Ndufb1 NADH dehydrogenase [ubiquinone] 1 beta subcomplex subunit 1 in Mus musculus [P0DN34]

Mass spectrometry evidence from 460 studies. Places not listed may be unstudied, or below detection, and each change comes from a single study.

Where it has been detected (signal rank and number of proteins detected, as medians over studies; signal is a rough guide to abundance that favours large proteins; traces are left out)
  intestine: no. 330 of 7800 (2 studies, 270 to 400)
  right ventricle: no. 260 of 3500 (2 studies, 180 to 350)
  heart: no. 270 of 3600 (27 studies, middle half 200 to 500)
  intestinal crypts: no. 320 of 4100 (1 study)
  left ventricle: no. 360 of 4600 (5 studies, 170 to 2800)
  hematopoietic progenitor cells: no. 530 of 6600 (1 study)
  soleus muscle: no. 450 of 4200 (7 studies, 170 to 1400)
  tibialis anterior muscle: no. 360 of 2400 (2 studies, 220 to 490)
  quadriceps muscle: no. 490 of 4200 (2 studies, 400 to 590)
  brain endothelial cells: no. 580 of 4900 (4 studies, 550 to 2000)
  heart left ventricle: no. 400 of 2200 (7 studies, 310 to 2300)
  Purkinje cells: no. 450 of 2600 (1 study)
  glomerulus: no. 710 of 6300 (3 studies, 570 to 2200)
  skeletal muscle: no. 540 of 3600 (9 studies, middle half 360 to 640)
  astrocytes: no. 740 of 6800 (2 studies, 250 to 1200)
  gastrocnemius muscle: no. 500 of 3100 (6 studies, 290 to 1200)
  stomach: no. 820 of 7700 (3 studies, 670 to 2500)
  spinal cord stem cell cultures: no. 820 of 7700 (1 study)
  brown adipose tissue: no. 640 of 4600 (7 studies, 260 to 1200)
  somatosensory cortex: no. 150 of 250 (1 study)
  cerebellum: no. 760 of 6000 (7 studies, 280 to 3000)
  hippocampal CA pyramidal cell layer: no. 620 of 3800 (1 study)
  skeletal muscle fibers: no. 400 of 1500 (3 studies, 260 to 600)
  peritoneal macrophages: no. 910 of 6800 (1 study)
  primary hepatocytes: no. 820 of 4900 (2 studies, 260 to 1400)
  intestinal epithelial cells: no. 1000 of 7300 (1 study)
  gonadal white adipocytes: no. 1100 of 7600 (1 study)
  adipose tissue: no. 1000 of 6500 (1 study)
  extensor digitorum longus muscle: no. 720 of 3400 (2 studies, 580 to 870)
  hypothalamus: no. 880 of 4200 (4 studies, 700 to 2600)
  cardiomyocytes: no. 610 of 1800 (3 studies, 260 to 1300)
  striatum: no. 1000 of 5100 (6 studies, 260 to 2500)
  small cell lung cancer cells: no. 1100 of 5700 (1 study)
  prostate: no. 830 of 3100 (2 studies, 690 to 980)
  Hoxb8-derived macrophages: no. 1100 of 5100 (2 studies, 710 to 1500)
  corpus callosum: no. 1100 of 5100 (2 studies, 1000 to 1200)
  brain: no. 1200 of 5300 (34 studies, middle half 900 to 1800)
  kidney: no. 1200 of 5100 (20 studies, middle half 530 to 1700)
  epididymal white adipose tissue: no. 1300 of 6200 (3 studies, 610 to 1500)
  pancreatic islets: no. 1600 of 8400 (3 studies, 950 to 4800)
  immortalized bone marrow-derived macrophages: no. 1000 of 3500 (3 studies, 860 to 3800)
  forepaw: no. 750 of 1800 (1 study)
  GT1-7 cells: no. 1100 of 3700 (1 study)
  liver: no. 1300 of 5100 (55 studies, middle half 960 to 2000)
  dentate gyrus granule cell layer: no. 1100 of 3700 (1 study)
  ovary: no. 1600 of 7900 (1 study)
  pancreatic epithelial cells: no. 1400 of 5400 (1 study)
  C2C12 myotubes: no. 1400 of 5400 (2 studies, 940 to 1800)
  colon: no. 1300 of 4800 (7 studies, 990 to 2200)
  hippocampus: no. 1200 of 4300 (28 studies, middle half 790 to 2100)
  pancreatic cancer cells: no. 1600 of 7100 (1 study)
  hippocampal neurons: no. 1700 of 8000 (1 study)
  pelvis: no. 1500 of 6100 (1 study)
  forearm bone: no. 1600 of 6400 (1 study)
  retina: no. 1300 of 4500 (8 studies, middle half 960 to 1600)
  medial forebrain bundle: no. 770 of 1500 (1 study)
  cerebral cortex: no. 1700 of 6600 (9 studies, middle half 740 to 2300)
  calvarial osteoblasts: no. 1400 of 4800 (1 study)
  dorsal root ganglion: no. 2000 of 8800 (2 studies, 1600 to 2300)
  flexor digitorum brevis muscle: no. 850 of 1700 (1 study)
  gastric epithelial cells: no. 1400 of 4400 (1 study)
  mixed forebrain culture: no. 1200 of 3300 (1 study)
  cortico-hippocampal neurons: no. 1400 of 3800 (1 study)
  neural retina: no. 1700 of 6200 (2 studies, 900 to 2600)
  femur: no. 1700 of 6200 (1 study)
  ileum: no. 1400 of 3800 (2 studies, 340 to 2400)
  subcutaneous white adipose tissue: no. 1700 of 6100 (3 studies, 1200 to 3900)
  brainstem: no. 1600 of 5000 (2 studies, 870 to 2300)
  cerebral microvessels: no. 1100 of 2300 (1 study)
  pancreas: no. 1900 of 7400 (2 studies, 1800 to 2000)
  cone photoreceptors: no. 770 of 1100 (1 study)
  kidney tubules: no. 1800 of 6100 (2 studies, 1600 to 2000)
  Hoxb8 progenitor cells: no. 1600 of 4800 (1 study)
  motor cortex: no. 1100 of 2100 (1 study)
  testis: no. 2100 of 7800 (4 studies, 1600 to 7000)
  thymus: no. 2100 of 7800 (3 studies, 2100 to 2300)
  pluripotent stem cells: no. 2000 of 7000 (1 study)
  hepatocytes: no. 1800 of 5300 (2 studies, 1000 to 2500)
  Neuro-2a cells: no. 1400 of 3500 (3 studies, 930 to 2400)
  splenic red pulp macrophages: no. 2000 of 6400 (1 study)
  primary myoblasts: no. 1800 of 5000 (2 studies, 1500 to 2000)
  mast cells: no. 2100 of 6600 (1 study)
  bone marrow inflammatory monocytes: no. 2100 of 6700 (1 study)
  sperm: no. 1700 of 4200 (3 studies, 660 to 2600)
  lung: no. 2000 of 6300 (10 studies, middle half 1700 to 2800)
  CD4+ T cells: no. 2000 of 6100 (5 studies, 1200 to 4800)
  MIN6 cells: no. 2400 of 8300 (1 study)
  frontal cortex: no. 1900 of 5400 (2 studies, 930 to 2900)
  BV-2 cells: no. 2200 of 7100 (2 studies, 2100 to 2400)
  spinal cord: no. 1500 of 3400 (4 studies, 630 to 2200)
  CD8+ T cells: no. 2200 of 6700 (7 studies, 1000 to 3500)
  round spermatids: no. 2100 of 6100 (2 studies, 1800 to 2400)
  intestinal organoids: no. 1800 of 4600 (3 studies, 1300 to 2400)
  microglia: no. 2200 of 6300 (7 studies, 1100 to 4500)
  jejunum: no. 2000 of 5400 (3 studies, 1600 to 3500)
  distal colon: no. 2200 of 6000 (1 study)
  cecum: no. 1900 of 4200 (1 study)
  spleen: no. 2600 of 8100 (7 studies, 940 to 4000)
  proximal colon: no. 2200 of 5900 (1 study)
  lung neutrophils: no. 1800 of 3800 (1 study)
  Paneth cells: no. 2000 of 4600 (1 study)
  Paneth cells (Mus musculus with Salmonella enterica): no. 2000 of 4600 (1 study)
  sciatic nerve: no. 2400 of 6700 (4 studies, 2200 to 4000)
  subcutaneous adipose tissue: no. 2700 of 8700 (1 study)
  lung tumor: no. 2100 of 5000 (2 studies, 1200 to 2900)
  visceral adipose tissue: no. 2700 of 8700 (1 study)
  osteoclasts: no. 1800 of 3400 (1 study)
  Y1 cells: no. 1800 of 3400 (1 study)
  embryonic stem cells: no. 2500 of 6600 (8 studies, middle half 2000 to 3500)
  blastocyst: no. 2000 of 4300 (2 studies, 1600 to 2400)
  naive CD4+ T cells: no. 1800 of 3100 (1 study)
  marginal zone B cells: no. 2200 of 4900 (1 study)
  splenic marginal zone B cells: no. 2200 of 4900 (1 study)
  olfactory bulb: no. 2300 of 5200 (2 studies, 470 to 4200)
  fibroblasts: no. 2600 of 6400 (2 studies, 2500 to 2600)
  aorta: no. 2100 of 4000 (2 studies, 1800 to 2400)
  Th17 cells: no. 2600 of 6000 (1 study)
  circle of Willis: no. 2100 of 4000 (1 study)
  small intestine: no. 2600 of 6000 (2 studies, 1800 to 3400)
  diaphragm: no. 2700 of 6100 (1 study)
  back skin: no. 2100 of 3600 (1 study)
  calvaria: no. 2300 of 4600 (1 study)
  ventral tegmental area: no. 2000 of 3200 (1 study)
  small intestine epithelium: no. 2300 of 4200 (2 studies, 1500 to 3100)
  granulosa cells: no. 2000 of 3200 (1 study)
  Hoxb8-derived neutrophils: no. 2300 of 3900 (1 study)
  primary neurons: no. 3500 of 9200 (1 study)
  neuroblastoma tumor: no. 3300 of 8200 (2 studies, 3200 to 3500)
  spermatogonia: no. 3100 of 7300 (1 study)
  macrophages: no. 2800 of 5500 (2 studies, 1900 to 3600)
  muscle: no. 2200 of 3500 (1 study)
  immortalized macrophages: no. 2700 of 4900 (1 study)
  full-grown oocytes: no. 2200 of 3400 (1 study)
  somites: no. 3300 of 7500 (1 study)
  reprogrammed hepatocytes: no. 2400 of 3800 (1 study)
  head: no. 2900 of 5800 (1 study)
  NIH-3T3 cells: no. 3200 of 6800 (1 study)
  bone marrow-derived macrophages: no. 3000 of 6200 (5 studies, 2100 to 4700)
  bone marrow pro/pre-B cells: no. 2500 of 4200 (1 study)
  activated splenocytes: no. 2800 of 5000 (1 study)
  large intestine: no. 3400 of 7300 (1 study)
  bEnd.3 cells: no. 3000 of 5600 (1 study)
  liver sinusoidal endothelial cells: no. 3300 of 6500 (1 study)
  anterior presomitic mesoderm: no. 3500 of 7500 (1 study)
  submandibular gland: no. 2500 of 3900 (1 study)
  Hepa 1-6 cells: no. 3700 of 7800 (1 study)
  blood progenitor cells: no. 3800 of 8300 (1 study)
  pericytes: no. 3000 of 5000 (1 study)
  embryo: no. 3200 of 5700 (1 study)
  gastruloids: no. 3000 of 5000 (1 study)
  forebrain: no. 3700 of 7600 (1 study)
  thalamus: no. 4000 of 8800 (1 study)
  T cells: no. 3700 of 7400 (1 study)
  spermatocytes: no. 3600 of 7000 (1 study)
  cytotoxic T cells: no. 3400 of 6000 (3 studies, 2900 to 4100)
  cortical neurons: no. 3400 of 6000 (5 studies, 880 to 5900)
  RAW264.7 cells: no. 3200 of 5100 (2 studies, 2900 to 3500)
  prefrontal cortex: no. 3400 of 5600 (2 studies, 3100 to 3600)
  embryonic fibroblasts: no. 3700 of 6600 (12 studies, middle half 2200 to 4000)
  gonadal adipose tissue: no. 3700 of 6400 (1 study)
  LM3 cells: no. 3500 of 5800 (1 study)
  posterior presomitic mesoderm: no. 4100 of 7400 (1 study)
  neural stem cells: no. 3900 of 6500 (2 studies, 2700 to 5000)
  lung adenocarcinoma cells: no. 3600 of 5500 (1 study)
  spinal cord macrophages: no. 4500 of 8400 (1 study)
  cultured microglia: no. 4100 of 7000 (1 study)
  AML12 cells: no. 3800 of 5800 (2 studies, 2600 to 5000)
  CGR8 cells: no. 3900 of 6000 (1 study)
  γδT17 cells: no. 4000 of 6100 (1 study)
  hepatoma cells: no. 4900 of 8600 (1 study)
  embryo head: no. 5100 of 7400 (1 study)
  glomeruli: no. 6000 of 9700 (1 study)
  IMG microglial cells: no. 5600 of 8100 (1 study)

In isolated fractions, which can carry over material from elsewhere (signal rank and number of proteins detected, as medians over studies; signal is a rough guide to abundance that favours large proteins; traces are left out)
  heart, mitochondria: no. 160 of 890 (9 studies, middle half 83 to 190)
  kidney, nuclear extract: no. 490 of 7200 (1 study)
  GT1-7 cells, mitochondria: no. 350 of 3400 (1 study)
  skeletal muscle, mitochondria: no. 200 of 1000 (1 study)
  GT1-7 cells, light organelle pellet: no. 400 of 3500 (1 study)
  cortical neuron soma, soma: no. 540 of 5800 (1 study)
  brown adipose tissue, mitochondria: no. 260 of 1300 (4 studies, 230 to 1100)
  striatum, synaptic mitochondria: no. 240 of 1000 (1 study)
  heart, membranes: no. 530 of 3800 (2 studies, 130 to 920)
  kidney, mitochondria: no. 340 of 1600 (1 study)
  skeletal muscle, soluble fraction: no. 490 of 3100 (1 study)
  kidney tubular epithelial cells, mitochondria: no. 340 of 1400 (1 study)
  cortical neuron neurites, neurites: no. 640 of 4500 (1 study)
  cerebral cortex, synaptoneurosomes: no. 470 of 2300 (1 study)
  hippocampus, synaptosomes: no. 810 of 6600 (2 studies, 520 to 1100)
  striatum, synaptosomes: no. 890 of 7800 (1 study)
  inferior colliculus, synaptosome-enriched P2 fraction: no. 750 of 4700 (1 study)
  brain, mitochondria: no. 620 of 2400 (3 studies, 170 to 640)
  bone marrow, membranes: no. 1200 of 8500 (1 study)
  synaptosomes: no. 770 of 3000 (1 study)
  cerebral cortex, synaptosomes: no. 1300 of 8100 (1 study)
  liver, nuclear extract: no. 1200 of 6500 (1 study)
  liver, membranes: no. 890 of 3500 (1 study)
  brain, synaptoneurosomes: no. 1300 of 4300 (1 study)
  lung, nuclear extract: no. 1800 of 7400 (1 study)

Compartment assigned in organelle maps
  mitochondrion: liver

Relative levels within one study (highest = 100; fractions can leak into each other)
  kidney 100, lung 11, thymus 7
  BV-2 cells 100, microglia 53, cultured microglia 15
  heart 100, brain 38, skeletal muscle 31, stomach 25, down to spleen 3
  dorsal spinal cord 100, dorsal root ganglion 41, sciatic nerve 39, paw skin 6

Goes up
  primary B cells from mouse lymph nodes | activated vs naive | 4.2x (n=3)
  B cells purified from lymph nodes of adult C57BL/6 mice | anti-CD40 (40 h) vs naive | 1.7x (n=3)
  brain of C57BL/6J mice | 4 weeks vs 1 week of age | 2.4x (n=9)
  primary CD4+ T cells from mice transduced with an empty vector | CD3/CD28 activation for 48 h vs non-stimulated, empty vector | 1.7x (n=4)
  mouse embryonic fibroblasts and early iPSC colonies during reprogramming with Yamanaka factors | CYLD-deficient vs wild-type, day 3 of reprogramming | 2.5x (n=3)
  mouse embryonic fibroblasts and early iPSC colonies during reprogramming with Yamanaka factors | CYLD-deficient vs wild-type, day 4 of reprogramming | 1.9x (n=3)
  immortalized mouse embryonic fibroblasts | Clpp knockout vs control, both with non-targeting siRNA | quantified only in CLPP KO (n=3)
  mini-gut organoids grown from mouse Lgr5+ intestinal stem cells in Matrigel | differentiated enterocyte-like state (Wnt inhibition with IWP-2) vs crypt-like state (Wnt stimulation with CHIR99021) | 2.1x (n=3)
  mini-gut organoids grown in Matrigel from mouse Lgr5+ intestinal stem cells | differentiated (Wnt inhibition, IWP-2) vs crypt-like (Wnt stimulation, CHIR99021) | 2.1x (n=3)
  kidney of C57BL/6J mice | 4 weeks vs 1 week of age | 2.8x (n=10)
  distant normal liver tissue of mice with hepatocellular carcinoma | HCC recurrence vs no recurrence | 2.9x (n=7)
  primary hepatocytes isolated from liver of adult male C57BL/6NTac mice and 2D-cultured vs liver of adult male C57BL/6NTac mice | 24 h 2D culture of primary hepatocytes vs whole liver | 2.2x (n=8)
  sorted male germ cells from mouse testis | zygotene vs leptotene spermatocytes | 2.4x (n=3)
  sorted male germ cells from mouse testis | early pachytene vs zygotene spermatocytes | 1.5x (n=3)
  subcutaneous white adipose tissue of male C57BL/6J mice | cold (5 °C) vs thermoneutral (30 °C), 3 weeks | 3.9x (n=5)

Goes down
  CD19+ B cells sorted from lymph nodes of adult C57BL/6 mice | LPS and IL-4 (24 h) vs naive | 2.9x (n=3)
  B cells purified from lymph nodes of adult C57BL/6 mice | anti-CD40 + IL-4 (40 h) vs naive | 1.7x (n=3)
  crude mitochondrial fraction from brown adipose tissue of adult mice | cold (6 °C) for 24 h vs thermoneutrality (30 °C) | quantified only in thermoneutral (n=3)
  brown adipose tissue of adult mice | germline Ucp1 knockout vs wild type | 1.8x (n=8)
  CD8+ T cells from wild-type mice | CD3/CD28 stimulation for 48 h vs not stimulated, Foxk1 knockout | 1.5x (n=4)
  EpCAM+ colonic epithelial cells sorted from distal colon of C57BL/6 mice | wild-type C. rodentium-attached cells (6 dpi) vs uninfected | 1.5x (n=3)
  EpCAM+ colonic epithelial cells sorted from distal colon of C57BL/6 mice | CRM12 C. rodentium-attached cells (6 dpi) vs uninfected | 1.5x (n=3)
  in vitro activated cytotoxic T lymphocytes from mouse, maintained in IL-2 | Usp30 knockout vs wild type, IL-2 maintained | 8x (n=4)
  in vitro activated cytotoxic T lymphocytes from mouse, maintained in IL-2 | Usp30 knockout vs wild type, both restimulated with anti-CD3 for 4.5 h plus cycloheximide | 37x (n=4)
  distal colon of mice | treated vs untreated | 1.6x (n=8)
  immortalized mouse embryonic fibroblasts | Lonp1 siRNA knockdown vs non-targeting siRNA, both in Clpp knockout cells | quantified only in CLPP KO (n=3)
  mouse embryonic fibroblasts | 1.5 mM IMT (48 h) vs untreated control | 4.3x (n=4)
  mouse EPP2 pancreatic cancer cells with doxycycline-induced Cas9 | Ctu1 knockout vs control, both with 50 nM rapamycin | 1.8x (n=5)
  mouse EPP2 pancreatic cancer cells with doxycycline-induced Cas9 | 50 nM rapamycin (40 h) vs DMSO in Ctu1 knockout cells | 2.3x (n=5)
  mouse EPP2 pancreatic cancer cells with doxycycline-induced Cas9 | 50 nM rapamycin (40 h) vs DMSO in Elp3 knockout cells | 2.4x (n=5)
  forepaws of mice | RDEB vs wild type, 3-4 weeks old | 5.4x (n=3)
  medium conditioned for 24 h by gonadal white adipose tissue adipocytes from high-fat-diet-fed mice | medium from Atg7 knockout adipocytes vs medium from wild type adipocytes, both on high-fat diet | 1.6x (n=4)
  heart mitochondria isolated from 17-week-old mice | Clpp knockout vs wild type | 1.7x (n=3)
  ultrapure mitochondria isolated from hearts of 11-week-old mice | Ssbp1 knockout vs control | 6.8x (n=5)
  ultrapure mitochondria isolated from hearts of 17-week-old mice | Ssbp1 knockout vs control | 13x (n=5)
  heart tissue of mice | heterozygous Chchd10 mutant knock-in vs wild type | 3.4x (n=4)
  Percoll-purified heart mitochondria of 12-week-old C57BL/6N mice | Slirp knockout vs wild type | 1.6x (n=5)
  hearts of C57BL/6J mice | Ant1 knockout vs wild type | 4.3x (n=3)
  heart tissue of mice | Barth syndrome model vs wild type, both given solvent | 2.8x (n=3)
  left ventricular heart tissue of mice with cardiomyocyte-selective Rhot1/2 deletion or controls | cardiomyocyte Rhot1/2 knockout vs control, at 4 weeks of age | 1.5x (n=6)
  intestinal crypts from 100-day-old Apc+/Min mice | Stard7 intestinal epithelial knockout vs Stard7 floxed control, in Apc+/Min mice | 1.6x (n=5)
  kidney of adult mice | unilateral ureteral obstruction vs sham operation | 3.9x (n=5)
  mitochondria isolated from liver of adult C3H/HeJ mice | DEN-induced tumor vs nontumor tissue of DEN-treated mice | 1.9x (n=9)
  liver tissue of adult male C57BL/6N mice on a chow diet | IMT vs vehicle, both on a chow diet | 2.7x (n=3)
  liver tissue of adult male C57BL/6N mice on a high-fat diet | IMT vs vehicle, both on a high-fat diet | 2.9x (n=3)
  ultrapure mitochondria isolated from liver of adult male C57BL/6N mice on a chow diet | IMT vs vehicle, both on a chow diet | 2.6x (n=3)
  ultrapure mitochondria isolated from liver of adult male C57BL/6N mice on a high-fat diet | IMT vs vehicle, both on a high-fat diet | 3.6x (n=3)
  liver of mice | advanced NASH (fibrotic) vs normal | 2.2x (n=8)
  mouse embryonic fibroblast (MEF) cells | osmotic stress (sucrose 450 mosm/L, 24 h) vs control medium, both Bpgm knockdown | 2.2x (n=5)
  proximal colon of mice | treated vs untreated | 1.6x (n=8)
  YFP-high sorted Purkinje neurons of mice | Mfn2 knockout vs control, at 8 weeks | 1.5x (n=3)
  right ventricle of mice | Pkp2 conditional knockout vs control | 1.8x (n=5)
  laser-microdissected type I fibers of soleus and tibialis anterior muscle from mice | homozygous R349P desmin knock-in vs wild type, type I fibers | 5.7x (n=3)
  striatum of 30-week-old male mice | PolgA mtDNA mutator vs wild type, both sedentary | 1.4x (n=4)

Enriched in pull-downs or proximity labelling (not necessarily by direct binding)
  streptavidin pull-downs of biotin-tetrazine clicked proteins from mouse DC2.4 dendritic cells | 10 µM sterculic acid vs vehicle, both after 100 ng/mL LPS for 24 h | quantified only in sterculic acid + LPS (n=3)
  streptavidin pull-downs of mitochondrial proximity-labeled proteins from dissociated kidney cells of healthy C57BL/6 mice | photocatalyst CAT-S labeling vs no-catalyst control | 4.9x (n=3)

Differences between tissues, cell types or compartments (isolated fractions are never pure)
  Mus musculus brain | MDVs vs parental mitochondria, PINK1 knockout | 3x higher (n=3)
  Salmonella-infected cecal mucosa of adult C57BL/6 mice, laser-capture microdissected, day 3 after infection | FnBPA5-positive vs FnBPA5-negative regions | 4.4x lower (n=4)
  Mus musculus | dorsal spinal cord vs dorsal root ganglia | 2.4x higher (n=6)
  Mus musculus nuclear extract | kidney vs liver, ZT4 | 3.1x higher (n=3)
  Mus musculus nuclear extract | kidney vs liver, ZT7 | 6.1x higher (n=3)
  Mus musculus | lung vs kidney | 10x lower (n=3)
  Mus musculus membranes | lung vs liver | 4.1x lower (n=3)
  Mus musculus nuclear extract | lung vs liver, ZT7 | 2x higher (n=3)
  mouse neural stem cells | nucleus vs cytosol | 1.6x higher (n=4)

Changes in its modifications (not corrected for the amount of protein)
  K40 lactylation (P0DN34): cortex of mice | controlled cortical impact vs sham | 1.6x lower (n=5)